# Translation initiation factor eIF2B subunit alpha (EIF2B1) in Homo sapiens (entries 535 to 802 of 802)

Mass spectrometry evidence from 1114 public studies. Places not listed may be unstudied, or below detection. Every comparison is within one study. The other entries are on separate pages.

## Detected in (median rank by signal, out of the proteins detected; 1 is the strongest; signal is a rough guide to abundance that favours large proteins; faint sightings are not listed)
* intestinal epithelial cell monolayers — #2400 of 5500 (1 study)
* blood neutrophils — #2000 of 4000 (5 studies, 830 to 2400)
* prostate cancer cells — #3000 of 8400 (2 studies, 2000 to 4000)
* tonsil — #2300 of 5000 (1 study)
* HD-MB03 cells — #2100 of 4300 (2 studies, 1500 to 2700)
* cerebellum — #2000 of 3700 (2 studies, 1600 to 2400)
* HEK293A cells — #2200 of 4400 (1 study)
* SGBS preadipocytes — #1700 of 2600 (1 study)
* OCI cells — #1800 of 2900 (1 study)
* coronary artery smooth muscle cells — #2000 of 3600 (2 studies, 1900 to 2000)
* adipocytes — #2000 of 3700 (2 studies, 1000 to 3000)
* umbilical vein endothelial cells — #2500 of 5600 (4 studies, 1800 to 3300)
* OMM2.5 cells — #1900 of 3400 (1 study)
* jejunal enteroids — #2700 of 6700 (1 study)
* soleus muscle — #2000 of 3600 (1 study)
* skin tumor — #2700 of 6500 (1 study)
* skin fibroblasts — #2200 of 4500 (6 studies, 1500 to 3800)
* H1944 cells — #1700 of 2700 (1 study)
* thymus — #1800 of 3100 (1 study)
* anterior lens capsule — #2500 of 5500 (1 study)
* lung tumor — #2300 of 4700 (5 studies, 1500 to 2600)
* skin-derived mast cells — #2200 of 4100 (1 study)
* endothelial colony forming cells — #3100 of 8300 (1 study)
* NCI-H1650 cells — #2000 of 3300 (1 study)
* ventricular zone — #1700 of 2600 (1 study)
* iPSC-derived cardiomyocyte differentiation culture — #2200 of 4400 (1 study)
* pancreatic β-like cell spheroids — #1600 of 2400 (1 study)
* CD34+ bone marrow cells — #2200 of 4100 (1 study)
* stratum corneum — #2000 of 3500 (1 study)
* EA.hy926 cells — #3000 of 7900 (2 studies, 2000 to 4000)
* skull — #2400 of 5100 (1 study)
* cytotrophoblast progenitor cells — #1800 of 2900 (1 study)
* WI-38 cells — #1700 of 2500 (1 study)
* trophoblast stem cells — #2500 of 5200 (2 studies, 2200 to 2700)
* differentiated neurons — #1900 of 3200 (1 study)
* SK-BR-3 cells — #2600 of 5700 (2 studies, 1200 to 4000)
* enteroids — #2700 of 6300 (1 study)
* ACH-3P cells — #1800 of 2600 (1 study)
* regulatory T cells — #1900 of 3100 (1 study)
* intermediate monocytes — #2200 of 4100 (1 study)
* A549-ACE2 cells (Homo sapiens with Severe acute respiratory syndrome-related coronavirus) — #2600 of 5700 (1 study)
* hepatocytes — #2300 of 4300 (6 studies, 2100 to 3000)
* conventional CD4+ T cells — #1900 of 3000 (1 study)
* internal thoracic artery endothelial cells — #1900 of 3000 (1 study)
* adipose tissue mast cells — #1900 of 3000 (1 study)
* NCI-H292 cells — #2700 of 6000 (1 study)
* skin mast cells — #1900 of 2900 (1 study)
* iPSC-derived macrophages — #2400 of 4500 (4 studies, 1800 to 4100)
* cardiac organoids — #2500 of 5200 (2 studies, 2500 to 2600)
* monocytes — #2000 of 3400 (2 studies, 1600 to 2500)
* lung microvascular endothelial cells — #2400 of 4600 (1 study)
* frontal lobe — #1900 of 3000 (1 study)
* WPMY-1 cells — #2000 of 3100 (1 study)
* skeletal muscle — #2400 of 4400 (4 studies, 1800 to 3500)
* colorectal tumor — #2800 of 6100 (3 studies, 2300 to 3500)
* chronic lymphocytic leukemia cells — #2200 of 3800 (3 studies, 1900 to 2900)
* SW480 and SW620 cells — #2200 of 3700 (1 study)
* neutrophils — #2000 of 3000 (5 studies, 540 to 2200)
* CHME3 cells — #2200 of 3800 (1 study)
* induced regulatory T cells — #2100 of 3500 (1 study)
* liver — #2500 of 4800 (14 studies, middle half 1900 to 2900)
* Burkitt lymphoma tumor — #2500 of 4900 (1 study)
* jejunal mucosa — #2900 of 6400 (1 study)
* HMC3 cells — #3300 of 8100 (2 studies, 1800 to 4800)
* mature monocyte-derived dendritic cells (Homo sapiens with human herpesvirus 2) — #2300 of 3800 (1 study)
* CD4+ T cells — #3200 of 7700 (2 studies, 2200 to 4300)
* proximal tubular epithelial cells — #2900 of 6400 (1 study)
* brown adipocytes — #2000 of 3100 (1 study)
* kidney cortex — #2900 of 6200 (1 study)
* subcutaneous adipose tissue — #2400 of 3900 (3 studies, 1000 to 3200)
* bone marrow mesenchymal progenitor cells — #2200 of 3500 (1 study)
* perirhinal cortex — #2600 of 4900 (1 study)
* H226 cells — #2100 of 3100 (1 study)
* HGEK-16 gingival keratinocytes (Homo sapiens with Aggregatibacter actinomycetemcomitans) — #2200 of 3300 (1 study)
* left ventricle — #2900 of 5600 (4 studies, 2100 to 2900)
* RPTEC/TERT1 cells — #2400 of 4000 (1 study)
* C3A cells — #2200 of 3400 (1 study)
* hippocampus — #2700 of 5000 (2 studies, 2500 to 3000)
* cerebral cortex — #2900 of 5600 (3 studies, 2100 to 3000)
* Caki-2 cells — #2200 of 3300 (1 study)
* left atrium — #2800 of 5300 (1 study)
* prostate tumor orthograft (Homo sapiens with Mus musculus) — #2100 of 3100 (1 study)
* adrenal gland — #3200 of 6900 (2 studies, 2000 to 4400)
* astrocytes — #2700 of 4800 (2 studies, 2600 to 2800)
* UPMM3 cells — #2200 of 3200 (1 study)
* colon — #2600 of 4400 (5 studies, 2000 to 2700)
* cartilage chondrocytes — #2200 of 3100 (1 study)
* germinal vesicle oocytes — #3000 of 6000 (1 study)
* SK-MEL-239 cells — #2700 of 4700 (1 study)
* embryoid bodies — #3300 of 7200 (1 study)
* cardiac microtissue — #2300 of 3300 (1 study)
* entorhinal cortex — #2700 of 4800 (1 study)
* craniopharyngioma — #2400 of 3600 (1 study)
* induced hepatocytes — #3000 of 5900 (1 study)
* HGEK-16 gingival keratinocytes (Homo sapiens with Aggregatibacter aphrophilus) — #2300 of 3300 (1 study)
* H4 cells — #2800 of 5100 (1 study)
* urinary bladder — #2700 of 4600 (1 study)
* cultured adipocytes — #3100 of 6000 (1 study)
* AC16 cells (Homo sapiens with Severe acute respiratory syndrome coronavirus 2) — #2600 of 4400 (1 study)
* nasal epithelium ALI culture (Homo sapiens with Severe acute respiratory syndrome coronavirus 2) — #2600 of 4300 (1 study)
* nasal epithelium ALI culture — #2600 of 4300 (1 study)
* premotor cortex — #2400 of 3700 (1 study)
* brainstem — #2500 of 4000 (1 study)
* aortic valve — #2500 of 3800 (1 study)
* hippocampal graft (Homo sapiens with Mus musculus) — #3500 of 7600 (1 study)
* iPSC-derived astrocytes — #3300 of 6900 (3 studies, 1400 to 3400)
* ovarian carcinoma — #2700 of 4400 (1 study)
* intestinal organoid monolayers (Homo sapiens with microbial community) — #3200 of 6300 (1 study)
* metastatic pancreatic ductal adenocarcinoma tumor — #3400 of 7000 (1 study)
* jejunal enterocytes — #3200 of 6200 (1 study)
* colon mucosa — #2800 of 4600 (2 studies)
* liver spheroids — #3200 of 5900 (1 study)
* astrocytes (Homo sapiens with Severe acute respiratory syndrome coronavirus 2) — #3100 of 5600 (1 study)
* SKOV3-IP1 cells — #3300 of 6300 (1 study)
* kidney organoids — #2700 of 4200 (1 study)
* granulosa cells — #3200 of 5700 (1 study)
* CA1 region of hippocampus — #3100 of 5300 (1 study)
* astrocytes (Homo sapiens with Human immunodeficiency virus 1 with Severe acute respiratory syndrome coronavirus 2) — #3200 of 5600 (1 study)
* thyroid gland — #2700 of 4000 (1 study)
* colorectal adenoma — #3100 of 5200 (2 studies, 2600 to 3600)
* HSMM-C3 cells — #2800 of 4100 (1 study)
* peripheral blood AML blasts — #3200 of 5500 (1 study)
* HK-2 cells (Homo sapiens with Severe acute respiratory syndrome coronavirus 2) — #2900 of 4300 (1 study)
* RH36 cells — #2800 of 4300 (1 study)
* prefrontal cortex — #4100 of 8500 (1 study)
* HBEC3-KT cells — #3000 of 4600 (1 study)
* choroid plexus organoids — #3500 of 6300 (1 study)
* heart — #3000 of 4400 (2 studies)
* bile duct — #3100 of 4600 (1 study)
* coronary artery endothelial cells — #3200 of 4800 (1 study)
* primary hepatocytes — #3400 of 5400 (2 studies)
* temporal cortex — #3400 of 5300 (1 study)
* OV231 cells — #4000 of 7200 (1 study)
* interventricular septum — #3500 of 5400 (1 study)
* bronchial epithelial cells (Homo sapiens with Severe acute respiratory syndrome coronavirus 2) — #3600 of 5400 (1 study)
* bronchial epithelial cells (Homo sapiens with Severe acute respiratory syndrome-related coronavirus) — #3600 of 5400 (1 study)
* right atrium — #3600 of 5200 (2 studies)
* pancreatic neuroendocrine neoplasm — #4200 of 7000 (1 study)
* MD55A3 cells — #4400 of 7700 (1 study)
* bronchial epithelial cells — #3800 of 5500 (1 study)
* tumor — #4300 of 6200 (1 study)

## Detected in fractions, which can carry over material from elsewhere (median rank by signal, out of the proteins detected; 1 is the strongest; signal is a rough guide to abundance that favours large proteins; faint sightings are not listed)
* JEG-3 cells, extracellular vesicles — #220 of 1600 (1 study)
* HEK293F cells, cytoplasm — #610 of 5700 (1 study)
* HEK293F cells, cytosol — #440 of 2900 (1 study)
* MHCCLM3 cells, extracellular vesicles — #340 of 1500 (1 study)
* HEK293 cells, cytosol — #540 of 3500 (1 study)
* fibroblasts, cytosol (Homo sapiens with Murine respirovirus) — #720 of 5900 (1 study)
* brain white matter, myelin — #640 of 4600 (1 study)
* fibroblasts, cytosol — #750 of 6100 (1 study)
* MDA-MB-231 cells, culture medium — #540 of 3000 (1 study)
* K562 cells, NP-40-soluble fraction — #750 of 5400 (1 study)
* HEK293T cells, SEC61b-positive ER membrane vesicles — #470 of 1700 (1 study)
* JEG-3 cells, extracellular vesicles (Homo sapiens with Zika virus) — #480 of 1600 (1 study)
* IMR-90 cells, soluble fraction — #1000 of 7100 (1 study)
* neuroblastoma xenograft, plasma membrane — #830 of 4400 (1 study)
* MDA-MB-231 cells, cytosol — #850 of 4200 (1 study)
* HEK293 cells, culture medium — #690 of 2500 (1 study)
* LoVo cells, culture medium — #630 of 2100 (1 study)
* HEK293T cells, microsomes — #1100 of 6400 (1 study)
* Expi293F cells, extracellular vesicles — #780 of 2900 (1 study)
* Jurkat cells, extracellular vesicles — #970 of 4100 (2 studies, 910 to 1000)
* pancreatic cancer cell lines, culture medium — #1000 of 4100 (1 study)
* BEAS-2B cells, cytoplasm — #1000 of 3800 (1 study)
* lung cancer cell lines, culture medium — #1000 of 4100 (1 study)
* fibroblasts, organelles — #1300 of 6700 (1 study)
* HEK293 cells, soluble fraction — #1100 of 4200 (1 study)
* fibroblasts, organelles (Homo sapiens with Murine respirovirus) — #1400 of 6700 (1 study)
* BLaER1 cells, chromatin — #1200 of 4800 (1 study)
* colorectal cancer cell lines, culture medium — #1200 of 4100 (1 study)
* Huh7 cells, cytoplasm — #1400 of 5700 (1 study)
* naive pluripotent stem cells, chromatin — #1500 of 5600 (1 study)
* LS1034 cells, culture medium — #1700 of 5700 (1 study)

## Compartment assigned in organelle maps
* cytosol — NCI-H1975 cells, SGBS preadipocytes, iNeurons, A549 cells
* cytosol, including cytoskeleton — HCC827 cells, MCF7 cells, NCI-H322 cells, U251 cells

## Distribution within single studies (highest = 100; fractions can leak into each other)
* RKO cells 100, HT-29 cells 64, induced pluripotent stem cells 56
* ACHN cells 100, Caki-1 cells 99, A-498 cells 94, ECRF24 cells 72, down to Caki-2 cells 35
* NB4 cells 100, UT-7 cells 89, SET-2 cells 69, SIG-M5 cells 69, down to SKM-1 cells 36
* A375 cells 100, SK-MEL-3 cells 52, SK-MEL-1 cells 39, G-361 cells 35, down to SH-4 cells 33
* Kasumi-2 cells 100, COG-LL-332h cells 70, COG-LL-319h cells 64, COG-LL-355h cells 62, down to RPMI-8402 cells 19
* SK-N-AS cells 100, Jurkat cells 56, HEK293T cells 43, CAL-33 cells 18
* U2OS cells 100, HEK293T cells 90, RPE1 cells 80, HCT116 cells 57
* PLC/PRF/5 cells 100, Hep3B cells 84, HepG2 cells 77, HLF cells 75, down to HuH-1 cells 45
* K562 cells 100, SK-MEL-2 cells 76, SK-MEL-147 cells 72, Jurkat cells 69, down to NCI-H2030 cells 37
* PANC-1 cells 100, Panc 10.05 cells 71, SW1990 cells 52, MIA PaCa-2 cells 49, down to HPAC cells 30
* PLC/PRF/5 cells 100, Hep3B cells 84, HepG2 cells 77, HLF cells 74, down to PH5CH-LTm cells 40
* bone marrow reticulocytes 100, reticulocytes 98, red blood cells 27
* fractions of neural stem cells: cytosol 100, whole 87, nucleus 38
* fractions of HEK293T cells: SEC61b-positive ER membrane vesicles 100, microsomes 84, whole 45

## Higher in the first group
* PeS-9 (4 µM, 48 h) vs DMSO vehicle — human 22Rv1 prostate cancer cells — 1.9-fold (n=3)
* EBV infection (4 days) vs uninfected — primary B cells isolated from human peripheral blood and cultured — 1.6-fold (n=3)
* EBV infection (7 days) vs uninfected — primary B cells isolated from human peripheral blood and cultured — 1.6-fold (n=3)
* EBV infection (14 days) vs uninfected — primary B cells isolated from human peripheral blood and cultured — 1.5-fold (n=3)
* SARS-CoV-2 infection (24 h) vs mock — human Calu-3 cells — 1.7-fold (n=3)
* day 43 vs day 0 of differentiation — human cerebral organoids derived from stem cells — 1.4-fold (n=4)
* day 70 vs day 0 of differentiation — human cerebral organoids derived from stem cells — 1.6-fold (n=4)
* day 120 vs day 0 of differentiation — human cerebral organoids derived from stem cells — 1.6-fold (n=4)
* 96 h after BCR stimulation vs before stimulation — primary chronic lymphocytic leukemia B cells from peripheral blood of patients, cultured ex vivo — 1.6-fold (n=6)
* MG132 vs DMSO in cysteine-free medium — human HEK293T cells — 2.3-fold (n=4)
* day 12 vs day 0 of neuronal differentiation — H9 human embryonic stem cells differentiating into induced neurons by NGN2 induction — 1.4-fold (n=2)
* chronic BRAF-inhibitor resistant vs parental, both DMSO-treated — human K029A melanoma cells — 1.8-fold (n=3)
* imatinib-resistant ImR vs parental K562, both drug-free — human K562 chronic myeloid leukemia cells and their imatinib-resistant derivative ImR — 1.6-fold (n=4)
* lung adenocarcinoma vs matched adjacent normal lung — surgically resected lung tissue from lung adenocarcinoma patients — 5.8-fold (n=22)
* lung tumor vs normal tumor-adjacent tissue — lung tissue of non-small cell lung cancer patients — 1.5-fold (n=25)
* day 21 neural stem cells vs day 0 iPSCs — 3D neural stem cell spheroids derived from human SBAD2 iPSCs by neural induction vs human SBAD2 induced pluripotent stem cells — 1.6-fold (n=5)
* MZ1-resistant vs parental — human SUM159 breast cancer cells — 1.6-fold (n=4)
* U266 EVs vs MM.1s EVs — extracellular vesicles from human U266 multiple myeloma cells vs extracellular vesicles from human MM.1s multiple myeloma cells — 7.4-fold (n=3)
* IFN-γ (24 h) vs untreated control at 24 h — human U-2 OS osteosarcoma cells — 1.8-fold (n=3)
* etoposide-resistant WERI-ETOR vs parental WERI-RB1 — human WERI-RB1 retinoblastoma cells — 1.9-fold (n=5)

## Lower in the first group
* SARS-CoV-2 infection vs mock — primary human brain astrocytes cultured from healthy cortical tissue — 1.4-fold (n=3)
* HIV-1 and SARS-CoV-2 co-infection vs mock — primary human brain astrocytes cultured from healthy cortical tissue — 1.6-fold (n=3)
* BT-549 triple-negative breast cancer cells vs non-tumorigenic MCF-10A cells — human BT-549 breast cancer cells vs human MCF-10A breast epithelial cells — 1.5-fold (n=9)
* 120 days of differentiation vs undifferentiated stem cells — human neocortex-derived neuroepithelial stem cell cultures — 1.6-fold (n=2)
* neoplastic parenchyma vs histologically healthy acinar parenchyma — microdissected parenchymal regions of pancreas from pancreatic ductal adenocarcinoma patients — 1.9-fold (n=9)
* chronic heat stress 39 °C for 4 days vs 37 °C, wild type — human HEK293T cells — 1.5-fold (n=3)
* chronic heat stress 39 °C for 4 days vs 37 °C, Hsp90β knockout — human HEK293T cells — 1.6-fold (n=3)
* MG132 (from 2 h after infection) vs no MG132, in vaccinia virus infection at 12 h — human HFFF-TERT fibroblasts — 1.3-fold (n=3)
* 9 days of differentiation vs undifferentiated iPSCs — human iPSC-derived NGN2-induced glial-free excitatory neurons (igNeurons) differentiated from iPSCs — 1.8-fold (n=3)
* day 40 neurons vs undifferentiated iPSCs — human iPSC-derived NGN2-induced glial-free excitatory neurons (igNeurons) differentiated from iPSCs — 2.8-fold (n=3)
* day 7 of differentiation vs day 0 iPSCs — human Ff-I01 iPSCs differentiated into hepatocyte-like cells in 2D culture — 1.7-fold (n=3)
* day 9 of differentiation vs day 0 iPSCs — human Ff-I01 iPSCs differentiated into hepatocyte-like cells in 2D culture — 1.3-fold (n=3)
* day 11 of differentiation vs day 0 iPSCs — human Ff-I01 iPSCs differentiated into hepatocyte-like cells in 2D culture — 1.4-fold (n=3)
* day 13 of differentiation vs day 0 iPSCs — human Ff-I01 iPSCs differentiated into hepatocyte-like cells in 2D culture — 1.9-fold (n=3); this study has 2 more such comparisons
* differentiation day 1 (24 h) vs proliferating myoblasts (day -1) — immortalized human KM155C25 skeletal muscle satellite cells — 1.3-fold (n=3)
* differentiation day 3 (72 h) vs proliferating myoblasts (day -1) — immortalized human KM155C25 skeletal muscle satellite cells — 1.6-fold (n=3)
* differentiation day 4 (96 h) vs proliferating myoblasts (day -1) — immortalized human KM155C25 skeletal muscle satellite cells — 1.8-fold (n=3)
* acinar cell carcinoma vs normal — formalin-fixed paraffin-embedded pancreas tissue from people — 1.7-fold (n=9)
* pancreatoblastoma vs normal — formalin-fixed paraffin-embedded pancreas tissue from people — 1.7-fold (n=9)
* pancreatic ductal adenocarcinoma vs normal — formalin-fixed paraffin-embedded pancreas tissue from people — 1.5-fold (n=9)
* cisplatin-induced drug-resistant cells vs parental — single human PC3 prostate cancer cells — 2.3-fold (n=72)
* erythrocytes vs circulating reticulocytes — human erythrocytes isolated from peripheral blood vs human circulating reticulocytes isolated from peripheral blood — 3.1-fold (n=4)
* retinoic acid (7 days) vs vehicle — human SH-SY5Y neuroblastoma cells — 1.6-fold (n=3)
* retinoic acid in 10% FBS for 6 days vs undifferentiated — human SH-SY5Y neuroblastoma cells — 1.6-fold (n=3)
* FB23-2 (8 µM, 24 h) vs DMSO — patient-derived SU-DIPGXIII diffuse midline glioma cells — 2.1-fold (n=3)
* oxaliplatin vs untreated, both with OGT knockdown — human SW620 colorectal cancer cells — 5.7-fold (n=3)

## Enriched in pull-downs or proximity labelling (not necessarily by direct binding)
* AMANZI G RNA pull-down vs sense control RNA pull-down — RNA pull-downs from nuclear extract of human cultured cells — 3.6-fold (n=3)
* NDUFA9 pull-down vs mitochondrial-targeted control, empty vector, DMSO — streptavidin pull-downs of mitochondrial fractions from human cultured cells expressing TurboID (BF) fusions — 2.6-fold (n=3)
* ATP5A pull-down vs mitochondrial-targeted control, empty vector, DMSO — streptavidin pull-downs of mitochondrial fractions from human cultured cells expressing TurboID (BF) fusions — 2-fold (n=3)
* BirA*-GR pull-down vs BirA* alone, both with dexamethasone — BioID streptavidin pull-downs of BirA*-GR from human Flp-In T-REx 293 cells vs streptavidin pull-downs of BirA* control from human Flp-In T-REx 293 cells — 23-fold (n=2)
* FLAG-TurboID-UPF1 vs FLAG-TurboID alone, in SMG7 knockout cells — streptavidin pull-downs of biotinylated proteins from human Flp-In T-REx 293 cells expressing FLAG-TurboID constructs — quantified only in UPF1 SMG7 KO (n=3)
* wild-type HA-N-MYC pull-down vs control pull-down — anti-HA pull-downs from human HEK293 cells — 2.5-fold (n=2)
* P44L HA-N-MYC pull-down vs control pull-down — anti-HA pull-downs from human HEK293 cells — 2.7-fold (n=2)
* eGFP-FAN1 pull-down vs parental cells without GFP-FAN1 — GFP-Trap pull-downs from nuclear-enriched extracts of human HEK293 Flp-In T-REx cells — 4.1-fold (n=4)
* AMP-Rlig1 pull-down vs bead control, menadione-treated cells — pull-downs with recombinant AMP-Rlig1 from lysates of human HEK293 Rlig1-knockout cells vs pull-downs with beads alone from lysates of human HEK293 Rlig1-knockout cells — 6.4-fold (n=3)
* FLAG-h5MP1 wild-type pull-down vs control purification — anti-FLAG pull-downs from human HEK293T cells — 64-fold (n=2)
* lysosomal APEX2 (LAMP1) vs cytosolic APEX2 (NES) — streptavidin pull-downs of APEX2-biotinylated proteins from human HEK293T cells — 15-fold (n=3)
* CDK5RAP2 pull-down vs no-antibody control, DMSO-treated — centrosome-bait immunoprecipitates from iPSC-derived human neural stem cells (day 15) — quantified only in CDK5RAP2 DMSO (n=4)
* CDK5RAP2 pull-down vs no-antibody control, both nocodazole-treated — centrosome-bait immunoprecipitates from iPSC-derived human neural stem cells (day 15) — quantified only in CDK5RAP2 nocodazole (n=4)
* CDK5RAP2 pull-down vs no-antibody control — centrosome-bait immunoprecipitates from iPSC-derived human neurons (day 40) — quantified only in CDK5RAP2 (n=4)
* STAT1-TurboID vs TurboID-GFP, both with IFN-α2 for 20 min — streptavidin pull-downs of biotinylated proteins from human MRC-5/hTERT lung fibroblasts expressing TurboID fusions — quantified only in STAT1 20 min (n=3)
* StcE E447D pull-down vs unenriched lysate — StcE E447D mucin pull-downs from human OVCAR-3 ovarian cancer cell lysate vs human OVCAR-3 ovarian cancer cell lysate — 32-fold (n=3)

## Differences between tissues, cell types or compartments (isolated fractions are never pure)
* embryonal carcinoma cells vs foreskin fibroblasts — Homo sapiens — 1.5-fold higher (n=3)
* nucleus vs cytosol, resting cells — Homo sapiens CD4+ T cells — 5.9-fold lower (n=3)
* membrane/organelle fraction vs cytosol, resting cells — Homo sapiens CD4+ T cells — 3.9-fold lower (n=3)
* nucleus vs cytoplasm in mock-infected cells — Homo sapiens cultured cells — 5.3-fold lower (n=4)
* supermeres vs extracellular vesicle pellet, 3D culture — conditioned medium of human DiFi colorectal cancer cells — quantified only in EV pellet 3D (n=3)
* fibroblasts vs iPSCs — Homo sapiens — 1.5-fold higher (n=3)
* nuclear fraction vs cytoplasmic fraction — Homo sapiens HEK293F cells — 5.8-fold lower (n=4)
* microsomes vs cell lysate — human HEK293T cells expressing cleavable epitope-tagged REEP5 — 1.3-fold higher (n=3)
* microsomes vs cell lysate — human HEK293T cells expressing cleavable epitope-tagged SEC61b — 1.8-fold higher (n=3)
* Huh-7 Lunet hepatoma cells vs HEK293 cells — Homo sapiens — 2.4-fold lower (n=4)
* neurites vs somata, wild-type ZNF804A — Homo sapiens iPSC-derived cortical neurons — 1.6-fold higher (n=5)
* KURAMOCHI vs CAOV3 cells — Homo sapiens — 1.9-fold lower (n=6)
* nucleus vs whole cell input — human neural stem cells — 2.2-fold lower (n=4)
* nucleus vs cytosol — human neural stem cells — 2.6-fold lower (n=4)
* islets vs exocrine tissue, non-pregnant — Homo sapiens — 1.6-fold lower (n=6)
* PC3 vs 22RV1 cells, both vehicle controls in full medium — Homo sapiens — 2.9-fold higher (n=2)
* RKO cells vs iPSCs — Homo sapiens — 1.8-fold higher (n=3)

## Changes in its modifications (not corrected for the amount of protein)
* S149 phosphorylation (Q14232): 10% serum (10 min) vs untreated — human ML-1 cells — 12-fold higher (n=4)